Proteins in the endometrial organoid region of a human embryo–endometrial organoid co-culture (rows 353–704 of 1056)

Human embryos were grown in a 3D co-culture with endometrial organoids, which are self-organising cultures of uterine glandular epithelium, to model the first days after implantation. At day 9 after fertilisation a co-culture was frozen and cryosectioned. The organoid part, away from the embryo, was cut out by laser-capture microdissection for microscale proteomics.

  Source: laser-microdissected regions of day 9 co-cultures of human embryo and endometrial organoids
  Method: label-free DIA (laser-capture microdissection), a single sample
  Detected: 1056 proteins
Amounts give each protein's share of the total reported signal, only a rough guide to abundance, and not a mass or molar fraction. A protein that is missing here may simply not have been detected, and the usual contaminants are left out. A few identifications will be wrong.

353. CYB5R3 – NADH-cytochrome b5 reductase 3 [0.055%]
354. SEPTIN9 – Septin-9 [0.055%]
355. SERBP1 – SERPINE1 mRNA-binding protein 1 [0.055%]
356. RPS12 – Small ribosomal subunit protein eS12 [0.055%]
357. TXNRD1 – Thioredoxin reductase 1, cytoplasmic [0.055%]
358. RPS7 – Small ribosomal subunit protein eS7 [0.055%]
359. PSMC1 – 26S proteasome regulatory subunit 4 [0.054%]
360. TFG – Protein TFG [0.054%]
361. APRT – Adenine phosphoribosyltransferase [0.054%]
362. QSOX1 – Sulfhydryl oxidase 1 [0.054%]
363. ANP32A – Acidic leucine-rich nuclear phosphoprotein 32 family member A [0.054%]
364. PHB1 – Prohibitin 1 [0.054%]
365. AGR3 – Anterior gradient protein 3 [0.053%]
366. NPEPPS – Puromycin-sensitive aminopeptidase [0.053%]
367. RPL34 – Large ribosomal subunit protein eL34 [0.053%]
368. MATR3 – Matrin-3 [0.053%]
369. RAB5A – Ras-related protein Rab-5A [0.053%]
370. CS – Citrate synthase, mitochondrial [0.052%]
371. DHX15 – ATP-dependent RNA helicase DHX15 [0.052%]
372. PAICS – Bifunctional phosphoribosylaminoimidazole carboxylase/phosphoribosylaminoimidazole succinocarboxamide synthetase [0.052%]
373. PGM1 – Phosphoglucomutase-1 [0.052%]
374. EIF4A1 – Eukaryotic initiation factor 4A-I [0.052%]
375. TLN1 – Talin-1 [0.052%]
376. AARS1 – Alanine--tRNA ligase, cytoplasmic [0.052%]
377. TPM1 – Tropomyosin alpha-1 chain [0.052%]
378. CTBP2 – C-terminal-binding protein 2 [0.052%]
379. BANF1 – Barrier-to-autointegration factor [0.052%]
380. CADM1 – Cell adhesion molecule 1 [0.051%]
381. ETF1 – Eukaryotic peptide chain release factor subunit 1 [0.051%]
382. AK4 – Adenylate kinase 4, mitochondrial [0.051%]
383. EIF4G1 – Eukaryotic translation initiation factor 4 gamma 1 [0.051%]
384. UGDH – UDP-glucose 6-dehydrogenase [0.051%]
385. HNRNPM – Heterogeneous nuclear ribonucleoprotein M [0.051%]
386. SRRM2 – Serine/arginine repetitive matrix protein 2 [0.051%]
387. IGLL5 – Immunoglobulin lambda-like polypeptide 5 [0.051%]
388. HSPH1 – Heat shock protein 105 kDa [0.051%]
389. CFB – Complement factor B [0.051%]
390. RPS11 – Small ribosomal subunit protein uS17 [0.05%]
391. EMD – Emerin [0.05%]
392. GPX1 – Glutathione peroxidase 1 [0.05%]
393. NIBAN2 – Protein Niban 2 [0.05%]
394. PSMD7 – 26S proteasome non-ATPase regulatory subunit 7 [0.05%]
395. MVP – Major vault protein [0.05%]
396. SARNP – SAP domain-containing ribonucleoprotein [0.05%]
397. HSD17B4 – Peroxisomal multifunctional enzyme type 2 [0.05%]
398. HNRNPUL2 – Heterogeneous nuclear ribonucleoprotein U-like protein 2 [0.049%]
399. ESYT1 – Extended synaptotagmin-1 [0.049%]
400. NUP93 – Nuclear pore complex protein Nup93 [0.049%]
401. C4A/C4B – Complement C4-A [0.049%]
402. DYNC1I2 – Cytoplasmic dynein 1 intermediate chain 2 [0.049%]
403. NONO – Non-POU domain-containing octamer-binding protein [0.049%]
404. PSME1 – Proteasome activator complex subunit 1 [0.049%]
405. ACAT2 – Acetyl-CoA acetyltransferase, cytosolic [0.048%]
406. CORO1B – Coronin-1B [0.048%]
407. RPS16 – Small ribosomal subunit protein uS9 [0.048%]
408. NEU2 – Sialidase-2 [0.048%]
409. COL18A1 – Collagen alpha-1(XVIII) chain [0.048%]
410. PRKDC – DNA-dependent protein kinase catalytic subunit [0.048%]
411. PSMC5 – 26S proteasome regulatory subunit 8 [0.048%]
412. SUMO1P1/SUMO1 – Small ubiquitin-related modifier 5 [0.048%]
413. DARS1 – Aspartate--tRNA ligase, cytoplasmic [0.048%]
414. TMEM109 – Voltage-gated monoatomic cation channel TMEM109 [0.047%]
415. ACTN1 – Alpha-actinin-1 [0.047%]
416. AP1B1 – AP-1 complex subunit beta-1 [0.047%]
417. RPL28 – Large ribosomal subunit protein eL28 [0.047%]
418. CCT7 – T-complex protein 1 subunit eta [0.047%]
419. RPL14 – Large ribosomal subunit protein eL14 [0.047%]
420. P4HA2 – Prolyl 4-hydroxylase subunit alpha-2 [0.046%]
421. SEPTIN7 – Septin-7 [0.046%]
422. HNRNPD – Heterogeneous nuclear ribonucleoprotein D0 [0.046%]
423. ERMP1 – Endoplasmic reticulum metallopeptidase 1 [0.046%]
424. PRMT5 – Protein arginine N-methyltransferase 5 [0.046%]
425. DCTN2 – Dynactin subunit 2 [0.046%]
426. DMKN – Dermokine [0.045%]
427. DNAJB11 – DnaJ homolog subfamily B member 11 [0.045%]
428. UBE2M – NEDD8-conjugating enzyme Ubc12 [0.045%]
429. GET3 – ATPase GET3 [0.045%]
430. RBM14 – RNA-binding protein 14 [0.045%]
431. CP – Ceruloplasmin [0.045%]
432. HK1 – Hexokinase-1 [0.045%]
433. SHMT2 – Serine hydroxymethyltransferase, mitochondrial [0.045%]
434. TFRC – Transferrin receptor protein 1 [0.044%]
435. PSMC4 – 26S proteasome regulatory subunit 6B [0.044%]
436. DLST – Dihydrolipoyllysine-residue succinyltransferase component of 2-oxoglutarate dehydrogenase complex, mitochondrial [0.044%]
437. MAGT1 – Dolichyl-diphosphooligosaccharide--protein glycosyltransferase subunit MAGT1 [0.044%]
438. ILF3 – Interleukin enhancer-binding factor 3 [0.044%]
439. MYH10 – Myosin-10 [0.044%]
440. YWHAH – 14-3-3 protein eta [0.044%]
441. NUCB1 – Nucleobindin-1 [0.044%]
442. GOT2 – Aspartate aminotransferase, mitochondrial [0.044%]
443. AGRN – Agrin [0.044%]
444. SLC25A1 – Tricarboxylate transport protein, mitochondrial [0.044%]
445. LYPLA1 – Acyl-protein thioesterase 1 [0.044%]
446. PPP1R12A – Protein phosphatase 1 regulatory subunit 12A [0.044%]
447. EDC4 – Enhancer of mRNA-decapping protein 4 [0.043%]
448. KIF5B – Kinesin-1 heavy chain [0.043%]
449. NUDC – Nuclear migration protein nudC [0.043%]
450. SPINT1 – Kunitz-type protease inhibitor 1 [0.043%]
451. HP1BP3 – Heterochromatin protein 1-binding protein 3 [0.043%]
452. CCT5 – T-complex protein 1 subunit epsilon [0.043%]
453. CPNE1 – Copine-1 [0.043%]
454. PSMC2 – 26S proteasome regulatory subunit 7 [0.043%]
455. TMED5 – Transmembrane emp24 domain-containing protein 5 [0.043%]
456. VAPB – Vesicle-associated membrane protein-associated protein B/C [0.042%]
457. RAB2A – Ras-related protein Rab-2A [0.042%]
458. PCBP2 – Poly(rC)-binding protein 2 [0.042%]
459. CCT4 – T-complex protein 1 subunit delta [0.042%]
460. HSPA2 – Heat shock-related 70 kDa protein 2 [0.042%]
461. PSMA5 – Proteasome subunit alpha type-5 [0.042%]
462. SERPINB7 – Serpin B7 [0.042%]
463. SERPINH1 – Serpin H1 [0.042%]
464. HARS1 – Histidine--tRNA ligase, cytoplasmic [0.042%]
465. SAFB – Scaffold attachment factor B1 [0.042%]
466. RPS23 – Small ribosomal subunit protein uS12 [0.042%]
467. RCC2 – Protein RCC2 [0.042%]
468. HSPA4 – Heat shock 70 kDa protein 4 [0.042%]
469. GDI2 – Rab GDP dissociation inhibitor beta [0.042%]
470. LMO7 – LIM domain only protein 7 [0.041%]
471. ATIC – Bifunctional purine biosynthesis protein ATIC [0.041%]
472. ARCN1 – Coatomer subunit delta [0.041%]
473. CHMP4B – Charged multivesicular body protein 4b [0.041%]
474. BUB3 – Mitotic checkpoint protein BUB3 [0.041%]
475. PGLS – 6-phosphogluconolactonase [0.041%]
476. RAP1B/RAP1A – Ras-related protein Rap-1b [0.041%]
477. AGT – Angiotensinogen [0.041%]
478. IMPDH2 – Inosine-5'-monophosphate dehydrogenase 2 [0.04%]
479. UQCRC1 – Cytochrome b-c1 complex subunit 1, mitochondrial [0.04%]
480. SLC25A24 – Mitochondrial adenyl nucleotide antiporter SLC25A24 [0.04%]
481. CAND1 – Cullin-associated NEDD8-dissociated protein 1 [0.04%]
482. EIF4A3 – Eukaryotic initiation factor 4A-III [0.04%]
483. THRAP3 – Thyroid hormone receptor-associated protein 3 [0.04%]
484. CTNNA1 – Catenin alpha-1 [0.04%]
485. LAMB3 – Laminin subunit beta-3 [0.04%]
486. PGRMC1 – Membrane-associated progesterone receptor component 1 [0.04%]
487. EPB41L2 – Band 4.1-like protein 2 [0.04%]
488. PSMD11 – 26S proteasome non-ATPase regulatory subunit 11 [0.04%]
489. HSPG2 – Basement membrane-specific heparan sulfate proteoglycan core protein [0.04%]
490. SYNCRIP – Heterogeneous nuclear ribonucleoprotein Q [0.04%]
491. SRSF9 – Serine/arginine-rich splicing factor 9 [0.04%]
492. AP1G1 – AP-1 complex subunit gamma-1 [0.039%]
493. RPS25 – Small ribosomal subunit protein eS25 [0.039%]
494. ATP5PD – ATP synthase peripheral stalk subunit d, mitochondrial [0.039%]
495. SERPINB1 – Leukocyte elastase inhibitor [0.039%]
496. DSTN – Destrin [0.039%]
497. COPG1 – Coatomer subunit gamma-1 [0.039%]
498. ATP5MG – ATP synthase F(0) complex subunit g, mitochondrial [0.039%]
499. U2SURP – U2 snRNP-associated SURP motif-containing protein [0.039%]
500. CST4 – Cystatin-S [0.039%]
501. CAP1 – Adenylyl cyclase-associated protein 1 [0.039%]
502. RPL17 – Large ribosomal subunit protein uL22 [0.039%]
503. STT3A – Dolichyl-diphosphooligosaccharide--protein glycosyltransferase subunit STT3A [0.039%]
504. NDUFS1 – NADH-ubiquinone oxidoreductase 75 kDa subunit, mitochondrial [0.039%]
505. VPS35 – Vacuolar protein sorting-associated protein 35 [0.039%]
506. TRA2A – Transformer-2 protein homolog alpha [0.039%]
507. YARS1 – Tyrosine--tRNA ligase, cytoplasmic [0.038%]
508. ACIN1 – Apoptotic chromatin condensation inducer in the nucleus [0.038%]
509. CTNND1 – Catenin delta-1 [0.038%]
510. PLIN3 – Perilipin-3 [0.038%]
511. ACAT1 – Acetyl-CoA acetyltransferase, mitochondrial [0.038%]
512. PEBP1 – Phosphatidylethanolamine-binding protein 1 [0.038%]
513. GLOD4 – Glyoxalase domain-containing protein 4 [0.038%]
514. DDX5 – Probable ATP-dependent RNA helicase DDX5 [0.038%]
515. VARS1 – Valine--tRNA ligase [0.038%]
516. CAPZA1 – F-actin-capping protein subunit alpha-1 [0.038%]
517. PRDX3 – Thioredoxin-dependent peroxide reductase, mitochondrial [0.038%]
518. SRP68 – Signal recognition particle subunit SRP68 [0.037%]
519. TPD52L2 – Tumor protein D54 [0.037%]
520. AKAP12 – A-kinase anchor protein 12 [0.037%]
521. PSMB2 – Proteasome subunit beta type-2 [0.037%]
522. SFPQ – Splicing factor, proline- and glutamine-rich [0.037%]
523. FSCN1 – Fascin [0.037%]
524. COX4I1 – Cytochrome c oxidase subunit 4 isoform 1, mitochondrial [0.037%]
525. CKB – Creatine kinase B-type [0.037%]
526. DLD – Dihydrolipoyl dehydrogenase, mitochondrial [0.037%]
527. EMC1 – ER membrane protein complex subunit 1 [0.037%]
528. FUBP1 – Far upstream element-binding protein 1 [0.037%]
529. PSAT1 – Phosphoserine aminotransferase [0.036%]
530. RANBP1 – Ran-specific GTPase-activating protein [0.036%]
531. USO1 – General vesicular transport factor p115 [0.036%]
532. MLEC – Malectin [0.036%]
533. COL1A2 – Collagen alpha-2(I) chain [0.036%]
534. RPS10 – Small ribosomal subunit protein eS10 [0.036%]
535. TARS1 – Threonine--tRNA ligase 1, cytoplasmic [0.036%]
536. ESD – S-formylglutathione hydrolase [0.036%]
537. SFN – 14-3-3 protein sigma [0.035%]
538. ST13P4 – Putative protein FAM10A4 [0.035%]
539. SEC16A – Protein transport protein Sec16A [0.035%]
540. SLC3A2 – Amino acid transporter heavy chain SLC3A2 [0.035%]
541. EIF2S2 – Eukaryotic translation initiation factor 2 subunit 2 [0.035%]
542. PDXK – Pyridoxal kinase [0.035%]
543. TOP1 – DNA topoisomerase 1 [0.035%]
544. DDX3X – ATP-dependent RNA helicase DDX3X [0.035%]
545. CD44 – CD44 antigen [0.035%]
546. RAD23B – UV excision repair protein RAD23 homolog B [0.035%]
547. ACO2 – Aconitate hydratase, mitochondrial [0.035%]
548. QARS1 – Glutamine--tRNA ligase [0.035%]
549. GMPPB – Mannose-1-phosphate guanylyltransferase catalytic subunit beta [0.035%]
550. RALY – RNA-binding protein Raly [0.035%]
551. HK2 – Hexokinase-2 [0.035%]
552. ERGIC1 – Endoplasmic reticulum-Golgi intermediate compartment protein 1 [0.035%]
553. MAT2B – Methionine adenosyltransferase 2 subunit beta [0.035%]
554. ATP6V1B2 – V-type proton ATPase subunit B, brain isoform [0.035%]
555. CHCHD3 – MICOS complex subunit MIC19 [0.035%]
556. EIF3E – Eukaryotic translation initiation factor 3 subunit E [0.035%]
557. HMGB1P1/HMGB1 – High mobility group protein B1-like 1 [0.034%]
558. EHD1 – EH domain-containing protein 1 [0.034%]
559. ANP32B – Acidic leucine-rich nuclear phosphoprotein 32 family member B [0.034%]
560. SSB – Lupus La protein [0.034%]
561. NSF – Vesicle-fusing ATPase [0.034%]
562. TMEM43 – Transmembrane protein 43 [0.034%]
563. SSR4 – Translocon-associated protein subunit delta [0.034%]
564. ALPG – Alkaline phosphatase, germ cell type [0.034%]
565. PSMB3 – Proteasome subunit beta type-3 [0.034%]
566. MAPK1 – Mitogen-activated protein kinase 1 [0.034%]
567. RBMX – RNA-binding motif protein, X chromosome [0.034%]
568. ERLIN2 – Erlin-2 [0.034%]
569. DNAJB1 – DnaJ homolog subfamily B member 1 [0.034%]
570. MYO1C – Unconventional myosin-Ic [0.034%]
571. ALDH9A1 – 4-trimethylaminobutyraldehyde dehydrogenase [0.033%]
572. PPA2 – Inorganic pyrophosphatase 2, mitochondrial [0.033%]
573. CPNE3 – Copine-3 [0.033%]
574. CAST – Calpastatin [0.033%]
575. EPS8L2 – Epidermal growth factor receptor kinase substrate 8-like protein 2 [0.033%]
576. PSMA2 – Proteasome subunit alpha type-2 [0.033%]
577. RPL26 – Large ribosomal subunit protein uL24 [0.033%]
578. RPL21 – Large ribosomal subunit protein eL21 [0.033%]
579. TRIM28 – Transcription intermediary factor 1-beta [0.033%]
580. RAB6A – Ras-related protein Rab-6A [0.033%]
581. GMDS – GDP-mannose 4,6 dehydratase [0.033%]
582. ZNF185 – Zinc finger protein 185 [0.033%]
583. RBM39 – RNA-binding protein 39 [0.033%]
584. MBOAT7 – Membrane-bound acylglycerophosphatidylinositol O-acyltransferase MBOAT7 [0.033%]
585. IPO7 – Importin-7 [0.033%]
586. SUPT16H – FACT complex subunit SPT16 [0.032%]
587. PLS3 – Plastin-3 [0.032%]
588. LARS1 – Leucine--tRNA ligase, cytoplasmic [0.032%]
589. EIF3A – Eukaryotic translation initiation factor 3 subunit A [0.032%]
590. EML2 – Echinoderm microtubule-associated protein-like 2 [0.032%]
591. FUBP3 – Far upstream element-binding protein 3 [0.032%]
592. VPS26A – Vacuolar protein sorting-associated protein 26A [0.032%]
593. SF3B1 – Splicing factor 3B subunit 1 [0.032%]
594. GARS1 – Glycine--tRNA ligase [0.032%]
595. KIAA1217 – Sickle tail protein homolog [0.032%]
596. SNW1 – SNW domain-containing protein 1 [0.032%]
597. ALDH2 – Aldehyde dehydrogenase, mitochondrial [0.032%]
598. FH – Fumarate hydratase, mitochondrial [0.032%]
599. CTPS1 – CTP synthase 1 [0.032%]
600. ITGA5 – Integrin alpha-5 [0.031%]
601. TES – Testin [0.031%]
602. TECR – Very-long-chain enoyl-CoA reductase [0.031%]
603. CSE1L – Exportin-2 [0.031%]
604. IDH2 – Isocitrate dehydrogenase [NADP], mitochondrial [0.031%]
605. NMT1 – Glycylpeptide N-tetradecanoyltransferase 1 [0.031%]
606. DDX1 – ATP-dependent RNA helicase DDX1 [0.031%]
607. CDC5L – Cell division cycle 5-like protein [0.031%]
608. GFPT1 – Glutamine--fructose-6-phosphate aminotransferase [isomerizing] 1 [0.031%]
609. PAIP1 – Polyadenylate-binding protein-interacting protein 1 [0.031%]
610. ZYX – Zyxin [0.031%]
611. LEMD2 – LEM domain-containing protein 2 [0.031%]
612. AP2B1 – AP-2 complex subunit beta [0.031%]
613. U2AF2 – Splicing factor U2AF 65 kDa subunit [0.031%]
614. RPL24 – Large ribosomal subunit protein eL24 [0.031%]
615. RPL18A – Large ribosomal subunit protein eL20 [0.031%]
616. YOD1 – Ubiquitin thioesterase OTU1 [0.031%]
617. MYOF – Myoferlin [0.031%]
618. CBR1 – Carbonyl reductase [NADPH] 1 [0.03%]
619. SAR1A – Small COPII coat GTPase SAR1A [0.03%]
620. PSMA3 – Proteasome subunit alpha type-3 [0.03%]
621. SERPINB9 – Serpin B9 [0.03%]
622. SRRT – Serrate RNA effector molecule homolog [0.03%]
623. APOE – Apolipoprotein E [0.03%]
624. KTN1 – Kinectin [0.03%]
625. EIF2S1 – Eukaryotic translation initiation factor 2 subunit 1 [0.03%]
626. IGF2BP3 – Insulin-like growth factor 2 mRNA-binding protein 3 [0.03%]
627. EIF1AY/EIF1AX – Eukaryotic translation initiation factor 1A, Y-chromosomal [0.03%]
628. CD2AP – CD2-associated protein [0.03%]
629. TRIP10 – Cdc42-interacting protein 4 [0.03%]
630. ACO1 – Cytoplasmic aconitate hydratase [0.03%]
631. NSDHL – Sterol-4-alpha-carboxylate 3-dehydrogenase, decarboxylating [0.03%]
632. PSMD2 – 26S proteasome non-ATPase regulatory subunit 2 [0.03%]
633. SNRNP70 – U1 small nuclear ribonucleoprotein 70 kDa [0.03%]
634. ETFB – Electron transfer flavoprotein subunit beta [0.03%]
635. RAB18 – Ras-related protein Rab-18 [0.03%]
636. PSMD3 – 26S proteasome non-ATPase regulatory subunit 3 [0.03%]
637. MMP14 – Matrix metalloproteinase-14 [0.03%]
638. HADHA – Trifunctional enzyme subunit alpha, mitochondrial [0.03%]
639. GRB2 – Growth factor receptor-bound protein 2 [0.03%]
640. GNA11 – Guanine nucleotide-binding protein subunit alpha-11 [0.029%]
641. RBBP4 – Histone-binding protein RBBP4 [0.029%]
642. PKP2 – Plakophilin-2 [0.029%]
643. CPA4 – Carboxypeptidase A4 [0.029%]
644. TM9SF2 – Transmembrane 9 superfamily member 2 [0.029%]
645. RPL29 – Large ribosomal subunit protein eL29 [0.029%]
646. MAP4 – Microtubule-associated protein 4 [0.029%]
647. SEC11A – Signal peptidase complex catalytic subunit SEC11A [0.029%]
648. ALOXE3 – Hydroperoxide isomerase ALOXE3 [0.029%]
649. PFDN2 – Prefoldin subunit 2 [0.029%]
650. NPLOC4 – Nuclear protein localization protein 4 homolog [0.029%]
651. CYB5R1 – NADH-cytochrome b5 reductase 1 [0.029%]
652. ENO2 – Gamma-enolase [0.029%]
653. RPS27 – Small ribosomal subunit protein eS27 [0.029%]
654. NSFL1C – NSFL1 cofactor p47 [0.029%]
655. RPL36 – Large ribosomal subunit protein eL36 [0.029%]
656. ARFIP1 – Arfaptin-1 [0.029%]
657. ESYT2 – Extended synaptotagmin-2 [0.029%]
658. GCN1 – Stalled ribosome sensor GCN1 [0.029%]
659. UBE2L3 – Ubiquitin-conjugating enzyme E2 L3 [0.028%]
660. PTGES3 – Prostaglandin E synthase 3 [0.028%]
661. DRG1 – Developmentally-regulated GTP-binding protein 1 [0.028%]
662. LCP1 – Plastin-2 [0.028%]
663. CLU – Clusterin [0.028%]
664. PSMD5 – 26S proteasome non-ATPase regulatory subunit 5 [0.028%]
665. CLDN3 – Claudin-3 [0.028%]
666. APEH – Acylamino-acid-releasing enzyme [0.028%]
667. PSMB5 – Proteasome subunit beta type-5 [0.028%]
668. CDC42 – Cell division control protein 42 homolog [0.028%]
669. TTLL12 – Tubulin--tyrosine ligase-like protein 12 [0.028%]
670. CYCS – Cytochrome c [0.028%]
671. MTA2 – Metastasis-associated protein MTA2 [0.028%]
672. SQOR – Sulfide:quinone oxidoreductase, mitochondrial [0.028%]
673. ALDOC – Fructose-bisphosphate aldolase C [0.028%]
674. PRKCSH – Glucosidase 2 subunit beta [0.028%]
675. CNN2 – Calponin-2 [0.028%]
676. ECH1 – Delta(3,5)-Delta(2,4)-dienoyl-CoA isomerase, mitochondrial [0.028%]
677. EIF4H – Eukaryotic translation initiation factor 4H [0.028%]
678. NQO1 – NAD(P)H dehydrogenase [quinone] 1 [0.028%]
679. MTDH – Protein LYRIC [0.028%]
680. DPP3 – Dipeptidyl peptidase 3 [0.027%]
681. PYGB – Glycogen phosphorylase, brain form [0.027%]
682. ACP1 – Low molecular weight phosphotyrosine protein phosphatase [0.027%]
683. LRPPRC – Leucine-rich PPR motif-containing protein, mitochondrial [0.027%]
684. RPL13A – Large ribosomal subunit protein uL13 [0.027%]
685. OLA1 – Obg-like ATPase 1 [0.027%]
686. GMPS – GMP synthase [glutamine-hydrolyzing] [0.027%]
687. PKP3 – Plakophilin-3 [0.027%]
688. EIF4B – Eukaryotic translation initiation factor 4B [0.027%]
689. ARF5 – ADP-ribosylation factor 5 [0.027%]
690. PRPF19 – Pre-mRNA-processing factor 19 [0.027%]
691. AIFM1 – Apoptosis-inducing factor 1, mitochondrial [0.027%]
692. STRAP – Serine-threonine kinase receptor-associated protein [0.027%]
693. ATXN2L – Ataxin-2-like protein [0.027%]
694. ACSL3 – Fatty acid CoA ligase Acsl3 [0.027%]
695. PTBP3 – Polypyrimidine tract-binding protein 3 [0.027%]
696. CYFIP1 – Cytoplasmic FMR1-interacting protein 1 [0.027%]
697. RPL11 – Large ribosomal subunit protein uL5 [0.027%]
698. AK2 – Adenylate kinase 2, mitochondrial [0.027%]
699. SH3GL1 – Endophilin-A2 [0.026%]
700. ARGLU1 – Arginine and glutamate-rich protein 1 [0.026%]
701. FARSB – Phenylalanine--tRNA ligase beta subunit [0.026%]
702. DDB1 – DNA damage-binding protein 1 [0.026%]
703. POLD1 – DNA polymerase delta catalytic subunit [0.026%]
704. ITGA3 – Integrin alpha-3 [0.026%]